== Macaca fascicularis FLNA – Filamin A [A0A2K5VBY5] ==

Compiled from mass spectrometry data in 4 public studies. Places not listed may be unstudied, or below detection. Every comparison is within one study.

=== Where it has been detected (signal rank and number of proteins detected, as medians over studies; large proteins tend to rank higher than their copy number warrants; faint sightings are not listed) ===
  spinal cord  #130 of 5200 (1 study)
  cerebral cortex  #680 of 5300 (1 study)
  liver  #790 of 4300 (1 study)
  sperm  #930 of 1500 (1 study)

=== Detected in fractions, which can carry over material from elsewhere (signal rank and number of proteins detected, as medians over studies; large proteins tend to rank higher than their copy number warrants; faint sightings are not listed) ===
  cerebral cortex, synaptosomes  #2000 of 7900 (1 study)